## UROC1 (urocanate hydratase) in Sus scrofa

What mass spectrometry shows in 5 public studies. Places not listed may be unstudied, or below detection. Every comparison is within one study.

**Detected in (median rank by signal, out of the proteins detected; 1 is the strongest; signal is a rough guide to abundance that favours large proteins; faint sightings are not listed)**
liver; no. 230 of 3700 (2 studies, 140 to 320)
oocytes; no. 840 of 1700 (1 study)

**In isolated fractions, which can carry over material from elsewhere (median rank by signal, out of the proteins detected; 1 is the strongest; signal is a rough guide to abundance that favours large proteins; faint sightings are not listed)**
liver, cytosol; no. 180 of 1300 (1 study)
liver, microsomes; no. 320 of 1600 (1 study)